Protein content of the unfed adult Ixodes ricinus midgut [1-350 of 1051]

Ixodes ricinus is a European hard tick that transmits Lyme disease bacteria and tick-borne encephalitis virus. Adult females feed on a host for about a week, and blood is digested slowly inside the midgut's digestive cells by lysosomal proteases. Here, whole midguts were dissected from field-collected adult ticks before any feeding, washed, and their proteins measured.

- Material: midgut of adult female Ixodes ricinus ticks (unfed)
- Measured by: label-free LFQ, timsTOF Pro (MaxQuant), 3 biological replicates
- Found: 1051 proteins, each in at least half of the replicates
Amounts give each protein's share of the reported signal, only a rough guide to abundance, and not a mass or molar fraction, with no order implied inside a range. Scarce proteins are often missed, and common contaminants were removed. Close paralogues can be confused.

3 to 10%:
- act, Actin

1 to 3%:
- A0A0K8R996, Putative heat shock-related protein
- A0A0K8RAB8, Putative histone h1
- A0A0K8RBZ1, putative alpha tubulin
- A0A0K8REA0, Putative cathepsin l-like cysteine proteinase b
- A0A0K8RHC8, Superoxide dismutase
- A0A0K8RIJ1, Histone H2A
- A0A0K8RL54, putative fructose-biphosphate aldolase
- A0A0K8RLE6, putative fatty acid-binding protein fabp
- A0A131XZ18, putative f0f1-type atp synthase beta subunit, partial
- A0A131Y3Q3, putative myosin class i heavy chain
- A0A147BVM6, putative sodium/potassium-transporting atpase subunit alpha, partial
- A0A6B0VEL5, putative aldh family 1and 2
- A0A6B0VFB5, Putative ca2+-binding actin-bundling protein
- Fer, Ferritin
- ppiA, Peptidyl-prolyl cis-trans isomerase
- V5GZ45, Putative heparan sulfate proteoglycan 2
- V5HS41, putative tropomyosin
- V5ID45, Putative conserved secreted protein

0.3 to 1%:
- A0A090X7R7, putative succinyl-coa synthetase alpha subunit
- A0A0K8R3P5, Phosphoenolpyruvate carboxykinase (GTP)
- A0A0K8R485, putative f0f1 atp synthase
- A0A0K8R6D3, Methenyltetrahydrofolate cyclohydrolase
- A0A0K8R6Q5, Putative muscle lim protein isoform a isoform
- A0A0K8R9F2, Translationally-controlled tumor protein homolog
- A0A0K8R9H1, putative heat shock cognate 70 isoform 1 ixodes ricinus
- A0A0K8RB29, putative atp synthase subunit d ixodes ricinus
- A0A0K8RCB1, 2-phospho-D-glycerate hydro-lyase
- A0A0K8RHY9, 40S ribosomal protein S12
- A0A0K8RIT7, Putative regulatory subunit of protein phosphatase 1 ppz1p and subunit of ppcdc
- A0A0K8RIU3, putative heat shock 70 kda protein 5
- A0A131XP47, putative catalase pediculus us corporis catalase
- A0A131XQ15, putative translation elongation factor 2
- A0A131XUJ4, Putative elongation factor 1-beta
- A0A131XVF9, AIR carboxylase
- A0A131Y0I2, putative nuclear envelope protein lamin
- A0A131Y187, putative imp dehydrogenase/gmp reductase
- A0A6B0VG42, Putative netrin axonal chemotropic factor
- A8D0K2, Cathepsin C
- B6V3B5, Glutathione peroxidase
- EF1alpha, Elongation factor 1-alpha
- GAPDH, Glyceraldehyde-3-phosphate dehydrogenase
- Irseq_636220, putative rna-binding protein lark
- Irseq_874233, putative glycine-rich rna-binding protein 1 - probable fragment
- Irseq_956615, putative low-density lipoprotein receptor - signalP detected
- TUBB, putative alpha tubulin
- V5GHJ0, Putative chitin binding peritrophin-a domain protein
- V5GL13, Putative low-density lipoprotein receptor-related protein 1b
- V5H0H2, Putative grp-3 322 glycine rich family
- V5H1C5, Putative mediator of rna polymerase ii transcription subunit 26
- V5H2W8, Putative myosin class ii heavy chain
- V5H3J1, Putative secreted protein
- V5HAY7, Putative serine protease-like protein
- V5HC54, Putative beta-spectrin
- V5HCH2, Putative cell-matrix adhesion
- V5HHJ9, Glutamine synthetase
- V5HJX1, putative 60 kda heat shock protein mitochondrial, partial
- V5HKG8, Putative cysteine s-methyltransferase
- V5HMU2, Putative 14-3-3 logues
- V5HMV9, 10 kDa heat shock protein, mitochondrial
- V5HNL0, Conserved secreted protein precursor
- V5I3C9, Putative myosin class v heavy chain
- V5ICX2, Putative nidogen
- V5IF11, Putative rna-binding protein musashi/mrna cleavage and polyadenylation factor i complex
- V5IJL0, 5-aminoimidazole-4-carboxamide ribonucleotide formyltransferase

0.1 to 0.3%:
- A0A090X8N8, Glutathione peroxidase
- A0A090XAT2, Putative farnesoic acid o-methyltransferase
- A0A090XDF4, Putative glycine-rich secreted protein 95
- A0A0K8R2W1, Putative phosphatidylethanolamine-binding protein 1
- A0A0K8R3S4, Protein disulfide-isomerase
- A0A0K8R4D7, putative ubiquinol cytochrome c reductase
- A0A0K8R549, putative ubiquinone oxidoreductase - probable fragment
- A0A0K8R6Z2, Putative enoyl-coa hydratase/isomerase
- A0A0K8R783, Electron transfer flavoprotein subunit beta
- A0A0K8R7A2, Calponin
- A0A0K8R7L2, putative copper chaperone atox1 copper chaperone atox1 ixodes ricinus
- A0A0K8R8N9, Heat shock protein 83
- A0A0K8RA69, Putative 16 kDa thioredoxion
- A0A0K8RB95, putative acetyl-coa hydrolase
- A0A0K8RBF2, 40S ribosomal protein S20
- A0A0K8RBZ0, Putative secreted protein
- A0A0K8RC31, Putative macrophage migration inhibitory factor
- A0A0K8RDN7, Putative differentiation-related protein
- A0A0K8RDX3, V-type proton ATPase subunit G
- A0A0K8RE06, 60S acidic ribosomal protein P2
- A0A0K8RH49, Putative cuticle protein
- A0A0K8RHF0, putative proteasome alpha type 5
- A0A0K8RHH1, putative rna-binding protein lark, partial
- A0A0K8RHV4, Putative microplusin
- A0A0K8RIK6, putative heat shock 70 kda protein ixodes ricinus
- A0A0K8RIY6, Putative ciboulot
- A0A0K8RJ68, Putative medium-chain acyl-coa dehydrogenase
- A0A0K8RJV4, Protein disulfide-isomerase
- A0A0K8RKN6, Putative hydroxyacylglutathione hydrolase
- A0A0K8RLN8, putative superfamily ii dna and rna helicase dna replication
- A0A0K8RNI3, putative mitochondrial volatge dependent anion-selective channel ixodes ricinus
- A0A0K8RNY7, Preprodefensin
- A0A131XNF3, putative mitochondrial processing peptidase
- A0A131XUM8, RRM domain-containing protein
- A0A131XUN1, putative hydroxysteroid dehydrogenase-like protein 2
- A0A131XVD3, putative m20 domain-containing peptidase
- A0A131XVM5, putative dihydroorotase
- A0A131XWM5, putative 3-ketoacyl-coa thiolase mitochondrial
- A0A131XX60, putative microtubule-actin cross-linking factor 1 isoform x9, partial
- A0A131XXD0, putative sulfotransferase, partial
- A0A131XXT4, putative enoyl-coa hydratase
- A0A131XYL3, putative chymotrypsin-c precursor, partial
- A0A131XZ04, putative prohibitins and stomatins of the pid superfamily protein
- A0A131XZA4, putative talin, partial
- A0A131XZG4, putative rho guanine nucleotide exchange factor cdep
- A0A131XZW1, putative malate dehydrogenase
- A0A131Y077, putative alcohol dehydrogenase class iii
- A0A131Y0A6, putative nadh-ubiquinone oxidoreductase ndufs1/75 kda subunit
- A0A131Y0J3, putative aldehyde dehydrogenase, partial
- A0A131Y1X7, putative 5-phosphoribosylglycinamide formyltransferase
- A0A131Y2B4, putative prohibitin
- A0A131Y2I7, putative phosphoribosylformylglycinamidine synthase
- A0A131Y342, putative s-adenosylcysteine hydrolase
- A0A131Y370, putative methyltransferase
- A0A131Y3E8, putative chaperonin complex component tcp-1 beta subunit cct2
- A0A131Y3G2, putative cytochrome c oxidase subunit va, partial
- A0A131Y3Z5, putative replication factor-a protein 1, partial
- A0A131Y447, putative profilin binds actin monomers
- A0A131Y4A5, putative laminin - signalP detected
- A0A131Y769, putative 60s acidic ribosomal protein p1, partial
- A0A131Y7S1, putative atp synthase h+ transporting mitochondrial f1 complex delta subunit precursor
- A0A131Y8R2, putative neural cell adhesion molecule l1, partial
- A0A131YBS6, putative myosin alkali light chain protein
- A0A147BI21, putative cysteine proteinase - signalP detected
- A0A147BTT7, Putative very long-chain specific acyl-coa dehydrogenase mitochondrial-like protein
- A0A147BUC1, Ribose-5-phosphate isomerase
- A0A147BV70, Vesicle-fusing ATPase
- A0A147BW46, Putative salivary kunitz domain protein
- A0A147BWI8, Putative btsp
- A0A2L1FDS6, Calreticulin
- A0A6B0V289, Putative alternative splicing factor
- A0A6B0V8R0, Putative squid
- A0A6B0VB81, Putative acetyl-coa acetyltransferase
- A0A6B0VEI7, putative aconitate hydratase
- A0A6B0VF91, Putative transcription factor nfat subunit nf90
- A0A6B0VGE8, Putative actin-binding cytoskeleton protein filamin
- GST1, Heme-inducible glutathione S-transferase
- Irseq_1001926, Conserved secreted protein precursor
- Irseq_1021504, putative ribosomal protein l8
- Irseq_1216273, putative cytochrome c oxidase subunit vb
- Irseq_1238865, putative aminopeptidase
- Irseq_628994, putative 3-ketoacyl-coa thiolase
- Irseq_748685, putative transketolase
- Irseq_757946, putative tropomyosin isoform x11
- Irseq_770115, putative na+/h+ exchange regulatory cofactor nhe-rf1 - 48 OH-glycosylation sites - 48 NetOglyc sites
- Irseq_789505, putative heat shock-related protein
- Irseq_863100, putative myosin regulatory light chain
- Irseq_880816, putative ca2+ calmodulin dependent protein dermacentor reticulatus
- seqSigP-1091517, putative kunitz - signalP detected
- seqSigP-679460, putative protein - signalP detected
- V5GJA7, Putative midgut cysteine proteinase 2
- V5GJT1, Uncharacterized protein
- V5GZD5, Putative hu li tai shao
- V5H088, Putative sulfotransferase
- V5H0Y7, putative cystatin-2 precursor, partial
- V5H1R2, putative aminomethyl transferase
- V5H3Q0, Uncharacterized protein
- V5H7N7, Putative ankyrin
- V5HBP8, Putative vesicle-associated membrane protein 1 vamp-1 synaptobrevin-1 isoform 2 ciona intestinalis
- V5HBZ0, putative rna polymerase ii proteinral transcription factor btf3
- V5HEB4, putative titin - 10 OH-glycosylation sites
- V5HFD4, Putative serine protease-like protein
- V5HJL9, Putative far upstream element fuse binding protein 1
- V5HKX7, Putative death-associated protein 1
- V5HNV8, Putative neurofilament heavy polypeptide
- V5HPD7, Putative aaa+-type atpase
- V5HQ82, Putative tho complex subunit 4
- V5HXT3, Putative cuticle protein 64
- V5HY24, putative eukaryotic translation initiation factor 4h
- V5HYT0, Putative upheld
- V5I1U7, Putative tropomyosin
- V5I2X9, Putative cathepsin b
- V5I554, putative gmp synthase
- V5ICC8, Beta-N-acetylhexosaminidase
- V5ICQ8, Putative substrate adhesion-dependent cell spreading
- V5IFD2, Putative vasa intronic protein
- V5IFH4, Putative heat shock protein 105 kDa
- V5IFS7, Cytochrome b-c1 complex subunit Rieske, mitochondrial
- V5IHW2, Peptidyl-prolyl cis-trans isomerase

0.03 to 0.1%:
- A0A090X7H4, putative ubiquitin-like modifier-activating enzyme 1
- A0A090X8D5, Putative ribosomal protein l26
- A0A090X9D1, Putative secreted protein
- A0A090XC63, putative moesin/ezrin/radixin protein 1
- A0A090XD08, F-actin-capping protein subunit alpha
- A0A0K8R390, Putative amino acid transporter
- A0A0K8R3E7, Putative myosin essential light chain ef-hand protein superfamily
- A0A0K8R3H6, ATP synthase subunit alpha
- A0A0K8R3L7, Nucleoside diphosphate kinase
- A0A0K8R3X9, Putative metalloexopeptidase
- A0A0K8R5P4, Putative zinc-binding protein of the histidine triad hit family
- A0A0K8R705, Putative elongation factor 1 beta/delta chain
- A0A0K8R7J5, Putative alkyl hydroperoxide reductase thiol specific antioxidant
- A0A0K8R7T4, putative rna recognition motif 2 in serine/arginine-rich splicing factor 4 - 26 OH-glycosylation sites - 26 NetOglyc sites
- A0A0K8R801, Putative vacuolar h+-atpase v1 sector subunit e
- A0A0K8R9H0, Complex I-B17
- A0A0K8RAB2, Putative ribosomal protein s19
- A0A0K8RBJ4, Thioredoxin domain-containing protein 17
- A0A0K8RBK9, protein phosphatase 1 catalytic subunit beta isoform 1 - 13 OH-glycosylation sites - 13 NetOglyc sites
- A0A0K8RBW6, Putative ubiquitin-conjugating enzyme e2
- A0A0K8RCH0, Putative cytochrome c
- A0A0K8RCI1, Probable methylmalonate-semialdehyde dehydrogenase [acylating], mitochondrial
- A0A0K8RCL0, putative phosphoglycerate kinase
- A0A0K8RE86, Putative heat shock protein
- A0A0K8REU8, putative cytochrome c oxidase subunit vic
- A0A0K8REZ9, putative carbonyl reductase
- A0A0K8RFJ9, 40S ribosomal protein S6
- A0A0K8RFN3, Prohibitin
- A0A0K8RFW1, putative electron transfer flavoprotein
- A0A0K8RG94, Putative nadh:ubiquinone oxidoreductase ndufs8/23 kDa subunit
- A0A0K8RGA7, Putative dorsal switch protein 1
- A0A0K8RH73, putative ribosomal protein l12
- A0A0K8RHA6, LMWPc domain-containing protein
- A0A0K8RHK5, putative calmodulin
- A0A0K8RHR0, Glutamate dehydrogenase (NAD(P)(+))
- A0A0K8RHR7, putative chaperonin complex component tcp-1 gamma subunit cct3
- A0A0K8RI59, putative translation initiation factor 5a
- A0A0K8RID7, Elongation factor 1-alpha
- A0A0K8RIT3, ATP synthase F1 subunit epsilon
- A0A0K8RKI9, Aspartate aminotransferase
- A0A0K8RKT7, Glutathione transferase
- A0A0K8RL46, putative glutathione s-transferase
- A0A0K8RLA4, Putative translation initiation inhibitor
- A0A0K8RLA6, putative actin depolymerizing factor
- A0A0K8RLH7, Ribonucloprotein
- A0A0K8RLV6, putative 40s ribosomal protein s16
- A0A0K8RM58, putative splicing factor 3b subunit 4 ixodes ricinus
- A0A0K8RNA0, putative nad-dependent malate dehydrogenase
- A0A0K8RNA1, putative malate dehydrogenase dermacentor reticulatus
- A0A0K8RNH5, putative annexin - 13 OH-glycosylation sites - 13 NetOglyc sites
- A0A0K8RNS1, Putative thioredoxin-like protein
- A0A0K8RQ35, 40S ribosomal protein S8
- A0A131XP82, putative formimidoyltransferase-cyclodeaminase
- A0A131XPJ4, putative elongation factor tu mitochondrial
- A0A131XTP4, putative nucleolar and coiled-body phosphoprotein 1 - 30 OH-glycosylation sites - 30 NetOglyc sites
- A0A131XU88, putative rab gtpase family 1 includes the protein ypt1
- A0A131XVH2, putative alpha tubulin
- A0A131XVQ0, putative cytochrome c oxidase polypeptide iv
- A0A131XWH3, putative beta tubulin
- A0A131XX10, putative pfkb family carbohydrate kinase
- A0A131XXE5, putative chaperonin complex component tcp-1 epsilon subunit cct5
- A0A131XXH7, Proteasome subunit alpha type
- A0A131XXI3, putative rna-binding protein fusilli - probable fragment
- A0A131XXP3, putative ribosomal protein l18a, partial
- A0A131XXU0, putative ubiquinone oxidoreductase ndufa8/pgiv/19 kda subunit
- A0A131XY64, putative 26s protease regulatory subunit 6a-like protein, partial
- A0A131XY76, putative g-protein beta subunit
- A0A131XYL8, putative ribose-phosphate pyrophosphokinase
- A0A131XYQ3, putative conserved plasma membrane protein
- A0A131XZU4, putative rna-binding protein musashi
- A0A131XZU9, putative mitochondrial/plastidial beta-ketoacyl-acp reductase
- A0A131XZW7, putative glycine/serine hydroxymethyltransferase, partial
- A0A131Y081, putative chaperonin complex component tcp-1 theta subunit cct8
- A0A131Y084, putative spermidine synthase
- A0A131Y086, putative gtpase ran/tc4/gsp1 nuclear protein
- A0A131Y0A4, putative nadh-ubiquinone oxidoreductase ndufs3/30 kda subunit
- A0A131Y0B8, putative nucleoside diphosphate-sugar hydrolase of the mutt nudix family
- A0A131Y0C2, putative chaperonin complex component tcp-1 eta subunit cct7
- A0A131Y0W7, putative glycine cleavage system h protein lipoate-binding
- A0A131Y1A9, putative sepiapterin reductase
- A0A131Y1M2, putative fkbp-type peptidyl-prolyl cis-trans isomerase
- A0A131Y1T4, putative neurexin iii-alpha, partial
- A0A131Y1T9, putative fructose-16-bisphosphatase
- A0A131Y1U1, putative aldehyde dehydrogenase, partial
- A0A131Y1Z3, putative ubiquinone oxidoreductase ndufs6/13 kda subunit
- A0A131Y250, Triosephosphate isomerase
- A0A131Y3K2, putative 3-hydroxyacyl-coa dehydrogenase
- A0A131Y3N1, putative glyoxylate/hydroxypyruvate reduct
- A0A131Y3R0, Uncharacterized protein
- A0A131Y4M7, putative creatine kinase, partial
- A0A131Y517, putative ribosome-binding protein 1
- A0A131Y580, putative dihydrolipoamide succinyltransferase 2-oxoglutarate dehydrogenase e2 subunit
- A0A131Y5B8, putative secreted protein precursor, partial
- A0A131Y5V6, putative cystatin type 1
- A0A131Y743, putative secreted protein
- A0A131Y7D2, putative 40s ribosomal protein s27a, partial
- A0A131Y9N9, putative secreted protein precursor
- A0A131YC41, putative glycosyl transferase family 8
- A0A147BI33, putative glutathione s-transferase ixodes ricinus
- A0A147BL70, Putative formyltetrahydrofolate dehydrogenase
- A0A147BMG4, Putative antigen b membrane protein
- A0A147BSS4, Putative biotinidase and vanin
- A0A147BVC4, Putative cuticular protein analogous to peritrophins 3-e
- A0A147BWR2, putative defensin - Conserved membrane protein putative - Membrane anchor detected - 2 predicted membrane helices
- A0A147BX28, Lysine ketoglutarate reductase
- A0A147BXM5, Putative btsp
- A0A6B0UP22, putative mitochondrial f1f0-atp synthase subunit cf6 coupling factor 6
- A0A6B0UPR5, 40S ribosomal protein S26
- A0A6B0VAR3, putative rab protein geranylgeranyltransferase component a
- A0A6B0VFC1, Vinculin
- A1EA99, Mite group 2 allergen-like Ixo r 2
- Irseq_1009641, putative vitronectin receptor
- Irseq_1024096, putative o-methyltransferase
- Irseq_1033263, putative acetylcholinesterase/butyrylcholinesterase signal transduction mechanism - signalP detected
- Irseq_668728, putative ca2+-binding protein regucalcin/smp30 inorganic ion transport and metabolism
- seqSigP-1028548, putative cell adhesion molecule - signalP detected
- seqSigP-1101702, Conserved secreted protein precursor
- seqSigP-699861, putative nadp binding domain of methylene-tetrahydrofolate dehydrogenase/cyclohydrolase - probable fragment - signalP detected
- v-ATPase, putative vacuolar h+-atpase v1 sector subunit b
- V5GGE1, putative influenza virus ns1a-binding protein
- V5GJN1, Putative vitellogenin-2
- V5GM17, Putative secreted protein
- V5GM35, Calsequestrin
- V5GNQ9, putative ml domain-containing protein
- V5GPX7, putative ca2+-binding actin-bundling protein actinin
- V5GWK8, Eukaryotic translation initiation factor 3 subunit A
- V5GY84, Putative mitochondrial/plastidial beta-ketoacyl-acp reductase
- V5GYK8, Spectrin beta chain
- V5GZ29, putative transcriptional coactivator
- V5GZP6, putative secreted papa repeat protein, partial
- V5H035, Putative cellular response to hypoxia
- V5H1Y6, putative thioredoxin/protein disulfide isomerase - signalP detected
- V5H559, putative secreted protein precursor, partial
- V5H7D9, putative muscle-specific protein
- V5H8F9, Solute carrier organic anion transporter family member
- V5HBF4, cobW domain-containing protein
- V5HBI1, Putative secreted protein
- V5HBQ1, Putative adp-ribosylglycohydrolase posttranslational modification
- V5HE81, Putative y-box-binding protein 2-a
- V5HFF9, Putative heat shock protein
- V5HHG8, 40S ribosomal protein S30
- V5HHH1, 40S ribosomal protein SA
- V5HM28, putative 40s ribosomal protein s27
- V5HNG2, Putative nebulin repeat protein
- V5HNY8, Putative mam domain protein
- V5HPS8, Putative actin-binding lim zn-finger protein limatin involved in axon guidance
- V5HQC3, Putative myosin regulatory light chain ef-hand protein superfamily
- V5HU04, Putative safb-like transcription modulator
- V5HVD8, Putative ventricular cardiac muscle cell development
- V5HWG4, putative rna-binding protein 1 - 10 OH-glycosylation sites
- V5HYY4, Adenylosuccinate lyase
- V5HZA2, Putative splicing factor proline-and glutamine-rich
- V5I066, Putative heteroproteinous nuclear ribonucleoprotein u-like 1
- V5I0M9, putative na+/h+ exchange regulatory cofactor nhe-rf1-like protein - 25 OH-glycosylation sites - 25 NetOglyc sites
- V5I183, putative aconitase/aconitase aconitase superfamily
- V5I1C9, Putative conserved secreted protein
- V5I2G0, putative cytochrome c oxidase subunit vib isoform 1
- V5I3Y5, RNA helicase
- V5I484, Putative intracellular cholesterol transport
- V5I5E9, Putative vesicle-associated membrane protein/synaptobrevin-binding protein
- V5ICX9, Putative collagen alpha chain type iv
- V5IES6, Putative peritrophic membrane chitin binding protein
- V5II49, Putative cytochrome c oxidase subunit vib isoform 1
- V5IJW4, putative inactive selenide - probable fragment
- V5IK07, Serine/arginine-rich splicing factor 2
- V5IK37, S-adenosylmethionine synthase

Cytoskeletal proteins such as actin, tubulin and tropomyosin are among the most abundant, together with chaperones and a cyclophilin. A cathepsin L-like cysteine protease and cathepsin C, part of the lysosomal machinery that tick digestive cells use on host proteins, are already present before feeding. Values are each protein's share of the total measured signal, not absolute amounts. Most names are assigned by homology from tick transcriptome annotations, so many are marked 'putative'.